Mbnl3, Muscleblind-like protein 3 in Mus musculus

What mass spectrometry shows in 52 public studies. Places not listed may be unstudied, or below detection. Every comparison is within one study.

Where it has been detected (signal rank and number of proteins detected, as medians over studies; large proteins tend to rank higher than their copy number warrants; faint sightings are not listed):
- γδT17 cells; no. 920 of 6100 (1 study)
- bone marrow inflammatory monocytes; no. 1100 of 6700 (1 study)
- blood myeloid cells; no. 1400 of 6000 (1 study)
- Th2 cells; no. 1800 of 7100 (1 study)
- glomerulus; no. 1900 of 7400 (2 studies, 560 to 3200)
- ovary; no. 2000 of 7900 (1 study)
- CD8+ T cells; no. 2300 of 7700 (3 studies, 1700 to 5000)
- leukemia stem cells; no. 2200 of 6100 (2 studies, 2000 to 2400)
- C2C12 cells; no. 2400 of 6100 (2 studies, 2200 to 2500)
- pancreatic epithelial cells; no. 2400 of 5400 (1 study)
- Paneth cells (Mus musculus with Salmonella enterica); no. 2200 of 4600 (1 study)
- LM3 cells; no. 2500 of 5800 (1 study)
- Paneth cells; no. 2300 of 4600 (1 study)
- bone marrow pro/pre-B cells; no. 2800 of 4200 (1 study)
- thymus; no. 3900 of 7900 (2 studies, 2800 to 4900)
- spleen; no. 4000 of 8300 (2 studies, 2600 to 5300)
- colon epithelium (Mus musculus with Citrobacter rodentium); no. 3600 of 6300 (1 study)
- NIH-3T3 cells; no. 3800 of 6800 (1 study)
- immortalized bone marrow-derived macrophages; no. 3200 of 4900 (1 study)
- lymph node T cells; no. 3900 of 7000 (1 study)
- CD4+ T cells; no. 4100 of 7100 (3 studies, 3800 to 4800)
- blood progenitor cells; no. 4500 of 8300 (1 study)
- B16-F10 cells; no. 4300 of 7400 (1 study)
- cytotoxic T cells; no. 4100 of 6600 (1 study)
- bone marrow-derived macrophages; no. 4000 of 6100 (1 study)
- T cells; no. 4400 of 7400 (1 study)
- Ba/F3 cells; no. 4000 of 5700 (1 study)
- femur; no. 4300 of 6200 (1 study)
- spermatocytes; no. 4500 of 7000 (1 study)
- IMG microglial cells; no. 5000 of 8300 (1 study)
- glomeruli; no. 5600 of 9700 (1 study)
- embryonic fibroblasts; no. 4800 of 6900 (3 studies, 840 to 5000)
- ML-1 cells; no. 4900 of 7000 (1 study)
- intestinal epithelial cells; no. 5000 of 7300 (1 study)
- embryo head; no. 5100 of 7400 (1 study)
- colon epithelial cells; no. 5400 of 7700 (1 study)
- testis; no. 5700 of 8600 (3 studies, 5500 to 6000)

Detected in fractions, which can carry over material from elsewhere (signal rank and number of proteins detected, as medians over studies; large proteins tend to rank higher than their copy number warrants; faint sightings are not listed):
- C2C12 cells, nucleus; no. 1200 of 5800 (1 study)

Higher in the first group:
- splenic CD23+ B cells from mice, purified and stimulated in vitro; TLR9 ligand added vs none, in wild-type B cells stimulated with anti-IgM and anti-CD40: 1.9× (n=4)
- splenic CD23+ B cells from mice, purified and stimulated in vitro; TLR9 ligand added vs none, in Rock1 knockout B cells stimulated with anti-IgM and anti-CD40: 2.2× (n=4)
- B cells purified from lymph nodes of adult C57BL/6 mice; anti-CD40 (40 h) vs naive: 1.9× (n=3)
- B cells purified from lymph nodes of adult C57BL/6 mice; anti-CD40 + IL-4 (40 h) vs naive: 3.4× (n=3)
- B cells purified from lymph nodes of adult C57BL/6 mice; anti-IgM (40 h) vs naive: 4.1× (n=3)
- B cells purified from lymph nodes of adult C57BL/6 mice; anti-IgM + anti-CD40 (40 h) vs naive: 3.7× (n=3); this study has 2 more such comparisons
- CD8+ T cells from wild-type mice; CD3/CD28 stimulation for 48 h vs not stimulated, Foxk1 knockout: 2.1× (n=4)

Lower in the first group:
- splenic follicular B cells from mice, sorted and activated in culture with anti-IgM and IL-4 for 24 h; Myc knockout vs control: 4.2× (n=3)
- sorted male germ cells from mouse testis; early pachytene vs zygotene spermatocytes: 2.3× (n=3)
- sorted male germ cells from mouse testis; early diplotene vs late pachytene spermatocytes: quantified only in Late pachytene (n=3)
- testes of postnatal day 14 mice; Stra8-Cre Rnu11 (U11 snRNA) knockout vs control: 1.5× (n=3)

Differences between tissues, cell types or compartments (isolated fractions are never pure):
- Mus musculus; cTECs vs mTECs: 1.3× higher (n=3)